**Proteome of isolated kidney glomeruli from 3-week-old wild-type mice [1-323 of 4201]**

Glomeruli were isolated from the kidneys of 3-week-old wild-type mice by perfusing the kidneys with magnetic beads, which lodge in glomerular capillaries, and then digesting the tissue, sieving it and collecting the bead-laden glomeruli with a magnet. These mice were the controls in a study of a mouse model carrying compound heterozygous podocin (Nphs2) mutations, R231Q and A286V, which develops late-onset focal segmental glomerulosclerosis. Podocin is a slit-diaphragm protein of podocytes, the epithelial cells that form the glomerular filtration barrier.

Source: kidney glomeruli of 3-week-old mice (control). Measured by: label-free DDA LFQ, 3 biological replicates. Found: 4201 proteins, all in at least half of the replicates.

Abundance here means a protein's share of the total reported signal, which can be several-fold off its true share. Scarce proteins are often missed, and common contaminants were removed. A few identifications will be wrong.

gene name	abundance (%)
Atp1a1	2
H2bc4/H2bc18/H2bc9/…	1.8
Actg1	1.6
H4c1	1.6
Myh9	1.6
Actn4	1.3
Atp5f1a	1.2
H3c2	1.1
Atp5f1b	0.94
Slc25a5	0.87
Tln1	0.81
Hbb-b1	0.75
Eef1a1	0.72
H2ax	0.71
Sptan1	0.7
Vim	0.69
Vcl	0.62
Sptbn1	0.59
Aco2	0.59
H1-2	0.57
Tuba1b	0.56
Hspa8	0.55
Lrp2	0.54
Gapdh	0.53
Cltc	0.53
Hsp90ab1	0.52
Flna	0.48
Atp1b1	0.47
Anxa2	0.46
Idh2	0.46
Mdh2	0.44
Hba	0.39
Mdh1	0.36
Dync1h1	0.36
Ywhae	0.36
Eno1	0.35
Msn	0.35
Ehd3	0.35
Eef2	0.35
Hspd1	0.35
Ldhb	0.34
Lmna	0.33
Slc25a3	0.33
Pkm	0.32
Tubb4b	0.32
Uqcrc2	0.32
Ywhaz	0.31
Hsp90b1	0.3
Nnt	0.3
Ogdh	0.29
Aldob	0.28
Tpi1	0.28
Dpp4	0.28
Sdha	0.28
Pgk1	0.27
Got2	0.27
Pdia3	0.27
Gsn	0.26
Rps27a	0.26
Enpep	0.25
Hadha	0.25
Aldoa	0.25
Uqcrc1	0.25
Anxa5	0.25
Hspa5	0.25
Myh10	0.25
P4hb	0.25
Pc	0.24
Ahnak	0.24
Myo1c	0.24
Cat	0.24
Dpysl2	0.23
Calr	0.23
Glud1	0.23
Immt	0.23
H1-0	0.23
Lmnb1	0.22
Pls3	0.22
Hnrnpa2b1	0.21
Iqgap1	0.21
Hk1	0.21
Tkt	0.21
H1-5	0.2
Calb1	0.2
Atp5pb	0.2
Anxa6	0.2
Iqgap2	0.19
Acadl	0.19
Prdx1	0.19
Ppia	0.19
Hspa9	0.19
Plec	0.18
H1-1	0.18
Etfb	0.18
Ass1	0.18
Vcp	0.18
Itgb1	0.18
Tjp1	0.18
Aldh6a1	0.18
Lamc1	0.17
Nherf2	0.17
Acadvl	0.17
H1-4	0.17
Hnrnpk	0.17
Ndufs1	0.17
Vdac1	0.17
Acaa2	0.17
Vdac2	0.16
Fermt2	0.16
Actn1	0.16
Hnrnpu	0.16
Tpm4	0.16
Mtco2	0.16
Cald1	0.16
Cs	0.16
Podxl	0.16
Uba1	0.15
Aldh1l1	0.15
Ezr	0.15
Etfa	0.15
Oxct1	0.15
Canx	0.15
Nme2	0.15
Ncl	0.14
Ehhadh	0.14
Slc25a4	0.14
Slc27a2	0.14
Hmgb1	0.14
Mylk	0.14
Acsl1	0.14
Myl6	0.13
Anxa1	0.13
Fh	0.13
Atp5po	0.13
Uqcrfs1	0.13
Gpi	0.13
Atp5f1c	0.13
Prdx5	0.13
Ldha	0.13
Lamb2	0.13
Aldh2	0.13
Hnrnpm	0.12
Taldo1	0.12
Acadm	0.12
Rps3a	0.12
Rps3	0.12
Gdi2	0.12
Atp2a2	0.12
Hadh	0.12
Sdhb	0.12
Phb1	0.12
Ywhaq	0.12
Cox4i1	0.11
Myo1d	0.11
Tpm3-rs7	0.11
Myo6	0.11
Pdia4	0.11
Cbr1	0.11
Hadhb	0.11
Dld	0.11
Acat1	0.11
Rpn1	0.11
Serpinh1	0.11
Nphs2	0.11
Flnb	0.11
Ywhab	0.11
Suclg1	0.11
Sod1	0.11
Arhgdia	0.11
Sucla2	0.11
Gimap4	0.1
Etfdh	0.1
Fabp4	0.1
Dlat	0.1
Lrpprc	0.1
Cfl1	0.1
Mthfd1	0.1
Ndufv1	0.1
Macroh2a1	0.1
Lama5	0.1
Nid1	0.1
Suclg2	0.1
Hsd17b4	0.1
Pdha1	0.1
Atp6v1a	0.1
Phb2	0.1
Nsf	0.1
Nes	0.099
Cpt1a	0.098
Idh3a	0.098
Idh1	0.098
Hnrnpa3	0.097
Pfn1	0.097
Acsm2	0.096
Tufm	0.095
Prdx2	0.093
H2az2/H2az1	0.093
Ahcy	0.093
Chd2	0.092
Sfpq	0.092
Eif4a1	0.092
Cap1	0.091
Ppib	0.091
Rps18	0.091
Pcca	0.091
Macf1	0.091
Wdr1	0.09
Csrp1	0.09
Ppp2r1a	0.09
Rab1a	0.09
Tpm1	0.089
Myh11	0.088
Anxa4	0.088
Ap2b1	0.088
Aco1	0.088
Mtx2	0.088
Ilk	0.087
Sod2	0.087
Ddx5	0.087
Akr1b1	0.087
Clic5	0.087
Nherf1	0.086
Ctnna1	0.085
Selenbp1/Selenbp2	0.085
Utrn	0.084
Rplp0	0.084
Rpl3	0.084
Rhoa	0.083
Rab11b	0.083
Anp32a	0.082
Gnai2	0.082
Myl12b	0.082
Rrbp1	0.081
Hsp90aa1	0.081
Gsta2	0.08
Akr1a1	0.08
Rpl6	0.079
Clic4	0.079
Cyb5r3	0.078
Arpc2	0.078
Ggt1	0.078
Ephx1	0.078
Dlst	0.078
Rpl4	0.078
Rps4x	0.077
Rps9	0.077
Ywhag	0.077
Rps16	0.077
Actc1/Acta1/Acta2/…	0.075
Gstm2	0.075
Aldh4a1	0.075
Rpl8	0.075
Pgam2	0.074
Cand1	0.074
Actr3	0.074
Rpl7	0.074
Gatd3	0.073
Npm1	0.073
Slc12a3	0.073
Parva	0.073
Septin11	0.073
Got1	0.072
Ndufa8	0.072
Lta4h	0.071
Ap2a2	0.071
Esd	0.071
Pdzk1	0.07
Eef1g	0.07
Dhx9	0.07
Txn	0.07
Pdia6	0.069
Rdx	0.068
Anxa3	0.068
Rpl7a	0.068
Hspa4	0.068
Hnrnpa1	0.068
Numa1	0.068
Gsta4	0.067
Ddx39b	0.067
Ptbp1	0.067
Ran/Rasl2-9	0.067
Ptma	0.067
Itga3	0.067
Cct3	0.067
Hyou1	0.067
Slc25a11	0.067
Cct8	0.067
Cryz	0.066
Gnb1	0.066
Ivd	0.066
Cct4	0.066
Cdc42	0.066
Ndufs2	0.066
Slc25a12	0.066
Ca2	0.066
Acads	0.066
Eef1d	0.066
Hspa12a	0.066
Cct2	0.065
Cyc1	0.064
Ganab	0.064
Acox1	0.064
Tubb5	0.064
Septin7	0.064
Pdhb	0.064
Copa	0.063
Oat	0.063
Nono	0.062
Hnrnpf	0.062
Rpl13	0.062
Rps5	0.062
Cotl1	0.062
Cox5a	0.062
Calm3/Calm2/Calm1	0.061
Slc12a1	0.061
Pccb	0.061
Capzb	0.061
Hsd17b10	0.061
Sord	0.061
Fbp1	0.06
Alb	0.06
Hp1bp3	0.06
Eif5a	0.06

Near the top are cytoskeletal proteins prominent in podocytes, such as non-muscle myosin-9 and alpha-actinin-4, along with Ehd3, a marker of glomerular endothelium. The most abundant protein, Na+/K+-ATPase alpha-1, is largely tubular, and megalin (Lrp2) and aldolase B are proximal tubule proteins. These outrank podocyte-specific proteins such as podocin and nephrin, which are not among the most abundant, so the preparation carries substantial tubular material. Hemoglobin reflects blood retained in the glomerular capillaries.